orf19.9797 DUF1682-domain-containing protein in Candida albicans

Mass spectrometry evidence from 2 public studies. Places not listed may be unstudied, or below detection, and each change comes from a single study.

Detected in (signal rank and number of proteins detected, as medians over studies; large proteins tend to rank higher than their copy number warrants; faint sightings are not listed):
- cultured cells | #880 of 3300 (1 study)
- bone marrow-derived macrophages (Mus musculus with Candida albicans) | #2200 of 9300 (1 study)

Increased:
- Spider medium vs YNB minimal medium — Candida albicans SC5314 cells — 1.8-fold (n=4)